## Ppp2r5d (Serine/threonine-protein phosphatase 2A 56 kDa regulatory subunit) in Mus musculus

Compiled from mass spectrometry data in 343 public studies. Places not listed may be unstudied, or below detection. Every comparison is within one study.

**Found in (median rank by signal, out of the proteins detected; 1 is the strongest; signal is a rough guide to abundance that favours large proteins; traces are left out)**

  head [#560 of 5800 (1 study)]
  mini-oocytes [#630 of 6000 (1 study)]
  thalamus [#800 of 8800 (1 study)]
  primary neurons [#860 of 9200 (1 study)]
  B16 cells [#670 of 5600 (1 study)]
  striatum [#630 of 4700 (7 studies, 550 to 1300)]
  hippocampal neurons [#800 of 7300 (2 studies, 440 to 1200)]
  gastruloids [#670 of 5000 (1 study)]
  LLC cells [#710 of 5500 (1 study)]
  full-grown oocytes [#630 of 4200 (1 study)]
  embryo [#730 of 5700 (1 study)]
  neocortex [#730 of 5100 (1 study)]
  midbrain [#760 of 5100 (1 study)]
  LM3 cells [#830 of 5800 (1 study)]
  spermatogonia [#750 of 4600 (1 study)]
  C2C12 cells [#870 of 6100 (2 studies, 600 to 1100)]
  iKras PDAC cells [#800 of 5100 (1 study)]
  somites [#970 of 7500 (1 study)]
  anterior presomitic mesoderm [#970 of 7500 (1 study)]
  cortical neurons [#890 of 6000 (5 studies, 440 to 1400)]
  fibroblasts [#920 of 6400 (2 studies, 780 to 1100)]
  nucleus accumbens [#850 of 5400 (1 study)]
  cortex [#780 of 4200 (3 studies, 690 to 1600)]
  posterior presomitic mesoderm [#1000 of 7400 (1 study)]
  prefrontal cortex [#960 of 5600 (4 studies, 810 to 1400)]
  retinal progenitor cells [#900 of 4700 (1 study)]
  lung fibroblasts [#1100 of 7100 (1 study)]
  ML-1 cells [#1100 of 7000 (1 study)]
  cerebral cortex [#1100 of 6300 (7 studies, 510 to 2200)]
  hippocampus [#940 of 4700 (22 studies, middle half 790 to 1100)]
  embryonic fibroblasts [#1100 of 6400 (13 studies, middle half 880 to 1500)]
  embryonic cerebral cortex [#1100 of 6200 (2 studies, 940 to 1200)]
  oocytes [#540 of 1500 (3 studies, 230 to 4100)]
  skin fibroblasts [#1000 of 5400 (1 study)]
  brain [#1100 of 5800 (27 studies, middle half 730 to 1500)]
  podocytes [#1100 of 5500 (2 studies, 730 to 1400)]
  ileum [#940 of 3800 (2 studies, 640 to 1200)]
  cultured hippocampal neurons [#1000 of 4400 (1 study)]
  cortical astrocytes [#1200 of 6500 (1 study)]
  thymus [#1400 of 8000 (1 study)]
  spinal cord neural stem cells [#1200 of 5400 (1 study)]
  forebrain [#1400 of 7600 (1 study)]
  pluripotent stem cells [#1400 of 7000 (1 study)]
  B cells [#1400 of 6800 (2 studies, 970 to 1700)]
  cortico-hippocampal neurons [#1000 of 4000 (1 study)]
  medial prefrontal cortex [#830 of 2400 (1 study)]
  bEnd.3 cells [#1300 of 5600 (1 study)]
  lymph node T cells [#1500 of 7000 (1 study)]
  Hoxb8 progenitor cells [#1200 of 4800 (1 study)]
  embryonic stem cells [#1300 of 4900 (14 studies, middle half 1100 to 1500)]
  neural progenitor cells [#1400 of 6300 (1 study)]
  CD4+ T cells [#1500 of 7100 (7 studies, 240 to 3200)]
  KPK cells [#1100 of 3700 (1 study)]
  primary myoblasts [#1300 of 5000 (2 studies, 600 to 2100)]
  blood progenitor cells [#1700 of 8300 (1 study)]
  glomeruli [#1800 of 9700 (1 study)]
  Th2 cells [#1600 of 7200 (2 studies, 1400 to 1700)]
  hypothalamus [#1500 of 6200 (4 studies, 920 to 1900)]
  cerebellum [#1300 of 4800 (6 studies, 720 to 1500)]
  activated B cells [#1700 of 7800 (2 studies, 1300 to 2100)]
  thoracic aorta [#1700 of 7900 (1 study)]
  olfactory bulb [#1200 of 3600 (3 studies, 770 to 1500)]
  cortical cultures (Mus musculus with Human alphaherpesvirus 1) [#1300 of 4100 (1 study)]
  cortical cultures [#1000 of 2700 (2 studies, 750 to 1300)]
  spinal cord stem cell cultures [#1400 of 4900 (1 study)]
  distal colon [#1600 of 6000 (1 study)]
  MH22a cells [#1600 of 6300 (1 study)]
  preosteoclasts [#1600 of 5600 (1 study)]
  heart left ventricle [#1500 of 5100 (1 study)]
  proximal colon [#1600 of 5900 (1 study)]
  liver sinusoidal endothelial cells [#1700 of 6500 (1 study)]
  cytotoxic T cells [#1700 of 6300 (4 studies, 1400 to 2000)]
  skin [#1600 of 5500 (2 studies, 1100 to 2100)]
  CGR8 cells [#1700 of 6000 (1 study)]
  retina [#1200 of 3100 (7 studies, 440 to 1400)]
  glomerular endothelial cells [#1400 of 4000 (1 study)]
  bone marrow neutrophils [#1400 of 3800 (2 studies, 1200 to 1600)]
  preCFU-E bone marrow progenitors [#1500 of 4400 (1 study)]
  preMegE bone marrow progenitors [#1400 of 4200 (1 study)]
  AML cells [#1700 of 5600 (1 study)]
  T cells [#1600 of 5100 (2 studies, 1300 to 1900)]
  hippocampal slice culture [#980 of 1800 (1 study)]
  pre-B cells [#1300 of 3100 (1 study)]
  oocytes and preimplantation embryos [#1200 of 2600 (1 study)]
  intestine [#1800 of 6000 (4 studies, 1500 to 3600)]
  liver endothelial cells [#1500 of 4100 (1 study)]
  NSC-34 cells [#1900 of 6300 (1 study)]
  neural stem cells [#1400 of 3400 (1 study)]
  AML12 cells [#1500 of 3900 (2 studies, 1300 to 1700)]
  mixed forebrain culture [#1400 of 3300 (1 study)]
  bone marrow inflammatory monocytes [#2000 of 6700 (1 study)]
  lung [#2000 of 6300 (11 studies, middle half 1700 to 2200)]
  NCU10K cells [#1500 of 3600 (1 study)]
  stomach [#2200 of 7700 (3 studies, 2000 to 2800)]
  Pfa1 cells [#1600 of 4100 (1 study)]
  small intestine [#1800 of 5200 (1 study)]
  Th17 cells [#2000 of 6000 (1 study)]
  CD8+ T cells [#2100 of 6600 (8 studies, middle half 1600 to 2200)]
  Ba/F3 cells [#1800 of 4900 (3 studies, 1300 to 1900)]
  pancreatic cancer cells [#2100 of 7100 (1 study)]
  IMG microglial cells [#2300 of 7700 (2 studies, 1500 to 3000)]
  motor cortex [#1200 of 2100 (1 study)]
  reprogrammed hepatocytes [#1600 of 3800 (1 study)]
  dentate gyrus [#1800 of 4700 (1 study)]
  mesangial cells [#1600 of 3500 (1 study)]
  spleen B cells [#2100 of 5900 (2 studies, 1900 to 2300)]
  bone marrow-derived macrophages [#2200 of 6200 (3 studies, 1600 to 2300)]
  induced regulatory T cells [#1700 of 3800 (1 study)]
  lung neutrophils [#1700 of 4000 (2 studies, 1700 to 1800)]
  cultured microglia [#2300 of 7000 (1 study)]
  back skin [#1700 of 3600 (1 study)]
  bone marrow [#2400 of 7600 (2 studies)]
  Hoxb8-derived neutrophils [#1700 of 3900 (1 study)]
  forepaw [#1600 of 3500 (1 study)]
  circle of Willis [#1800 of 4000 (1 study)]
  BV-2 cells [#2400 of 7100 (2 studies)]
  3T3-L1 adipocytes [#1500 of 3000 (1 study)]
  Hoxb8-derived macrophages [#1900 of 4300 (1 study)]
  adipose tissue [#2300 of 6500 (1 study)]
  spleen [#2400 of 7000 (6 studies, 2200 to 3100)]
  RAW264.7 cells (Mus musculus with Streptococcus suis) [#1500 of 2800 (1 study)]
  blood myeloid cells [#2200 of 6000 (1 study)]
  naive CD4+ T cells [#1600 of 3100 (1 study)]
  brown adipose tissue [#1700 of 3300 (3 studies, 1400 to 2200)]
  large intestine [#2500 of 7300 (1 study)]
  lung tumor-derived cells [#1200 of 1800 (1 study)]
  Purkinje cells [#1500 of 2600 (1 study)]
  soleus muscle [#2100 of 5000 (3 studies, 1300 to 2600)]
  bone marrow monocytes [#1900 of 4100 (1 study)]
  N9 microglia [#2400 of 6300 (1 study)]
  pelvis [#2400 of 6100 (1 study)]
  gonadal adipose tissue [#2400 of 6400 (1 study)]
  muscle [#1800 of 3500 (1 study)]
  KP-1 cells [#1900 of 3600 (1 study)]
  spinal cord [#1800 of 3300 (1 study)]
  peritoneal mast cells [#2100 of 4700 (1 study)]
  reticulocytes [#1400 of 2000 (1 study)]
  forearm bone [#2500 of 6400 (1 study)]
  astrocytes [#2500 of 6200 (1 study)]
  naive CD8+ T cells [#2200 of 4700 (2 studies, 1400 to 3000)]
  liver [#2400 of 5700 (28 studies, middle half 2200 to 3000)]
  kidney medullary cells [#2100 of 4200 (1 study)]
  calvaria [#2200 of 4600 (1 study)]
  mIMCD-3 cells [#2200 of 4700 (1 study)]
  spleen T cells [#1900 of 3300 (1 study)]
  right atrium [#2400 of 5500 (1 study)]
  skeletal muscle [#2000 of 3800 (5 studies, 1800 to 2400)]
  peritoneal macrophages [#2700 of 6800 (1 study)]
  hepatoma cells [#3100 of 8600 (1 study)]
  alveolar type 2 cells [#2000 of 3700 (1 study)]
  left atrium [#2500 of 5500 (1 study)]
  colon [#2000 of 3400 (3 studies, 2000 to 2300)]
  femur [#2700 of 6200 (1 study)]
  osteoclasts [#2000 of 3400 (1 study)]
  subcutaneous white adipose tissue [#2700 of 6100 (1 study)]
  rectus femoris muscle [#1800 of 2700 (1 study)]
  testis [#3300 of 8900 (2 studies, 2300 to 4300)]
  kidney glomerulus [#3200 of 8800 (1 study)]
  lineage-negative bone marrow cells [#2200 of 4000 (1 study)]
  quadriceps muscle [#2400 of 4700 (2 studies, 2000 to 2800)]
  pancreas [#3100 of 7900 (1 study)]
  kidney [#3000 of 7300 (6 studies, 1600 to 4700)]
  nucleus pulposus [#2300 of 4300 (1 study)]
  brain endothelial cells [#2600 of 5500 (3 studies, 2500 to 2700)]
  peritoneal exudate cells [#2400 of 4700 (1 study)]
  tibialis anterior muscle [#1900 of 3000 (1 study)]
  intestinal crypts [#2300 of 4100 (1 study)]
  gonadal white adipocytes [#3200 of 7600 (1 study)]
  right ventricle [#2600 of 5000 (2 studies, 2400 to 2900)]
  heart [#2600 of 4600 (14 studies, middle half 2100 to 2900)]
  microglia [#3000 of 6300 (3 studies, 2800 to 3700)]
  left ventricle [#2700 of 4900 (2 studies, 2400 to 3000)]
  pancreatic islets [#3000 of 5900 (3 studies, 2500 to 3600)]
  mast cells [#3200 of 6600 (1 study)]
  glomerulus [#2900 of 5300 (2 studies, 2600 to 3200)]
  cancer-associated fibroblasts [#3000 of 5500 (1 study)]
  marginal zone B cells [#2900 of 4900 (1 study)]
  splenic marginal zone B cells [#2900 of 4900 (1 study)]
  gastrocnemius muscle [#2800 of 4700 (2 studies, 2800 to 2900)]
  MIN6 cells [#3800 of 8300 (1 study)]
  pancreatic epithelial cells [#3100 of 5400 (1 study)]
  intestinal epithelial cells [#3600 of 7300 (1 study)]
  hematopoietic progenitor cells [#3500 of 6600 (1 study)]
  small intestine epithelium [#3000 of 4900 (1 study)]
  splenic red pulp macrophages [#3500 of 6400 (1 study)]
  hepatocytes [#3900 of 7700 (2 studies, 3000 to 4800)]
  Hepa 1-6 cells [#3000 of 4500 (1 study)]
  kidney tubules [#3600 of 6100 (2 studies)]

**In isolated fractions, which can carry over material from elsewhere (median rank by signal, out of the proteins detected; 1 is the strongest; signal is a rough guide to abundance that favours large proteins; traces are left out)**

  hippocampus, cytosol [#450 of 7800 (1 study)]
  C2C12 cells, cytoplasm [#430 of 6900 (1 study)]
  cerebral cortex, cytosol [#500 of 8200 (1 study)]
  cerebral cortex, synaptoneurosomes [#730 of 8600 (1 study)]
  cerebral cortex, synaptosomes [#770 of 8100 (1 study)]
  cortical neuron neurites, neurites [#610 of 4500 (1 study)]
  brain endothelial cells, extracellular vesicles [#660 of 4900 (1 study)]
  hippocampus, synaptosomes [#850 of 8100 (1 study)]
  cortical neurons, membranes [#450 of 1900 (1 study)]
  brain, synaptoneurosomes [#730 of 4300 (1 study)]
  mesothelial cells, cytosol [#750 of 4200 (1 study)]
  embryonic fibroblasts, cytoplasm [#520 of 2000 (1 study)]
  epiblast stem cells, chromatin [#830 of 4000 (1 study)]
  C2C12 cells, nucleus [#1100 of 5800 (1 study)]
  cortical neuron soma, soma [#1200 of 5800 (1 study)]
  brain microvessels, microvascular fragments [#1600 of 9100 (1 study)]
  MH-S cells, extracellular vesicles [#1100 of 4300 (1 study)]
  brain and spinal cord, myelin [#1100 of 4400 (1 study)]
  striatum, synaptosomes [#1500 of 7800 (1 study)]
  small intestinal epithelial cells, cytosol [#1200 of 4900 (1 study)]
  embryonic stem cells, nucleus [#1100 of 4200 (1 study)]
  early differentiated embryonic stem cells, chromatin [#1100 of 4200 (1 study)]
  heart left ventricle, soluble fraction [#1300 of 5500 (1 study)]
  bone marrow neutrophils, neutrophil extracellular traps [#1300 of 4600 (1 study)]
  embryonic stem cells, chromatin [#1700 of 7900 (1 study)]

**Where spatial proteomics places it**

  cytoplasm [liver]

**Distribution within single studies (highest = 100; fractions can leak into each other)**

  brain 100, liver 47, kidney 37
  brain 100, liver 38, kidney 33
  brain 100, lung 51, small intestine 43, stomach 36, down to skeletal muscle 15

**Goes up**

  B cells purified from lymph nodes of adult C57BL/6 mice; anti-IgM + anti-CD40 + IL-4 (40 h) vs naive: 1.5-fold (n=3)
  mouse embryonic fibroblasts and early iPSC colonies during reprogramming with Yamanaka factors; day 3 vs day 0 of reprogramming, CYLD-deficient: 1.6-fold (n=3)
  mouse embryonic stem cell-derived gastruloids; 120 h vs 0 h: 1.5-fold (n=3)
  mouse lung tumor-derived cells expressing Eml4-Alk variant 1; alectinib vs DMSO: 2.7-fold (n=4)
  oocytes isolated from mouse ovaries; postnatal day 5 vs day 2: 2.4-fold (n=6)

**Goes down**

  secreted proteins in concentrated culture supernatant of mouse 9091 pancreatic cancer cells; trametinib plus nintedanib (7 days) vs untreated: 1.5-fold (n=3)
  splenic CD23+ B cells from mice, purified and stimulated in vitro; TLR9 ligand added vs none, in wild-type B cells stimulated with anti-IgM and anti-CD40: 1.5-fold (n=4)
  splenic CD23+ B cells from mice, purified and stimulated in vitro; TLR9 ligand added vs none, in Rock1 knockout B cells stimulated with anti-IgM and anti-CD40: 1.4-fold (n=4)
  mouse embryonic fibroblasts and early iPSC colonies during reprogramming with Yamanaka factors; CYLD-deficient vs wild-type, day 3 of reprogramming: 1.7-fold (n=3)
  mouse embryonic fibroblasts and early iPSC colonies during reprogramming with Yamanaka factors; CYLD-deficient vs wild-type, day 4 of reprogramming: 1.6-fold (n=3)
  conditioned Opti-MEM medium (secretome) of doxycycline-induced Cas9 mouse embryonic fibroblasts; Dmxl1 and Dmxl2 double knockout vs control sgRNA: 2.5-fold (n=5)
  intestinal epithelial cells isolated from the colon of mice; wild-type Citrobacter rodentium infection vs uninfected: 1.3-fold (n=2)
  matrix vesicles isolated from extracellular matrix of MC3T3-E1 mouse osteoblast cultures; day 21 vs day 7 of osteogenic differentiation: 2.4-fold (n=3)

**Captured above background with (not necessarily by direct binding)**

  anti-HA pull-downs from mouse B3 pre-B cells; HA-IKZF1 wild-type pull-down vs control cells pull-down: 16-fold (n=3)
  microcystin-LR bead pull-downs from mouse embryonic fibroblasts; microcystin-LR beads vs empty beads, double knockout cells: 6.6-fold (n=3)

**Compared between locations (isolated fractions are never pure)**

  Mus musculus; brain capillary fraction vs whole brain lysate: 6.8-fold lower (n=4)
  Mus musculus; isolated brain endothelial cells vs full brain tissue: 2.4-fold lower (n=4)
  Mus musculus; kidney vs brain: 2.7-fold lower (n=2)
  Mus musculus; kidney vs brain: 3-fold lower (n=2)
  Mus musculus; liver vs brain: 2.1-fold lower (n=2)
  Mus musculus; liver vs brain: 2.6-fold lower (n=2)
  Mus musculus nuclear extract; lung vs liver, ZT10: 1.7-fold higher (n=3)

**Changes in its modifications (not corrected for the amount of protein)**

  S44 phosphorylation (Q91V89): mouse Ba/F3 pro-B cells expressing JAK2 V617F; Ybx1 shRNA knockdown vs non-targeting shRNA: 1.7-fold higher (n=4)
  S565 phosphorylation (Q91V89): 3T3-L1 adipocytes differentiated in culture from fibroblasts; BCNU and auranofin (2 h) vs untreated, both stimulated with insulin: 1.6-fold lower (n=4)
  S565 phosphorylation (Q91V89): mouse Ba/F3 pro-B cells expressing JAK2; EPO vs untreated, wild-type JAK2: 1.8-fold higher (n=4)
  S565 phosphorylation (Q91V89): mouse Ba/F3 pro-B cells expressing JAK2; ruxolitinib and EPO vs EPO alone, wild-type JAK2: 2.9-fold lower (n=4)
  S566 phosphorylation (Q7TNL5): muscle bundles of mice; compound 258 (30 min) vs vehicle (30 min): 1.9-fold higher (n=5)
  S80 phosphorylation (Q91V89): mouse Ba/F3 pro-B cells expressing JAK2 V617F; Ybx1 shRNA knockdown vs non-targeting shRNA: 2.5-fold higher (n=4)
  S81 phosphorylation (Q91V89): 3T3-L1 adipocytes differentiated in culture from fibroblasts; BCNU and auranofin (2 h) vs untreated, both stimulated with insulin: 1.6-fold lower (n=4)
  S81 phosphorylation (Q91V89): mouse Ba/F3 pro-B cells expressing JAK2; EPO vs untreated, wild-type JAK2: 2.6-fold lower (n=4)
  S81 phosphorylation (Q91V89): mouse Ba/F3 pro-B cells expressing JAK2; ruxolitinib and EPO vs EPO alone, wild-type JAK2: 1.6-fold higher (n=4)
  S81 phosphorylation (Q99PC9): quiescent primary lung fibroblasts from mice, grown to confluence in culture; 450 mOsm/l medium vs 350 mOsm/l control, both at 37 °C: 1.7-fold higher (n=2)
  S82 phosphorylation (Q7TNL5): mouse 3T3-L1 adipocytes differentiated in culture; antimycin A vs untreated, both insulin-stimulated: 1.7-fold lower (n=4)